**SAUSA300_2085 DUF2750 domain-containing protein, Staphylococcus aureus**

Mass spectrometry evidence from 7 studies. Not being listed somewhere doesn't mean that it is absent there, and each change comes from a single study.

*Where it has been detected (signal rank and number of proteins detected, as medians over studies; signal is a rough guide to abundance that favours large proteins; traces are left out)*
* cultured cells; no. 600 of 1400 (7 studies, 240 to 800)

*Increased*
* Staphylococcus aureus USA300 JE2 transposon mutants grown overnight in Todd Hewitt broth; Stk1 (pknB) disruption vs control sdrE disruption: 1.7-fold (n=4)
* Staphylococcus aureus JE2 (MRSA) cultures grown on agar; growth in milk vs growth on bovine serum: 2.8-fold (n=5)

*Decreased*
* cells of Staphylococcus aureus USA300 LAC grown in TSB; 16 h vs 3 h of growth: 1.7-fold (n=4)
* secreted proteins from Staphylococcus aureus USA300 LAC cultures grown in TSB; 6 h vs 3 h of growth: 9.4-fold (n=4)
* Staphylococcus aureus USA300 JE2 cultures in BHI broth; cefazolin (16 µg/mL) vs untreated: 1.6-fold (n=3)
* Staphylococcus aureus JE2 (MRSA) cultures grown on agar; growth on bovine serum vs growth on BHI: 2.4-fold (n=5)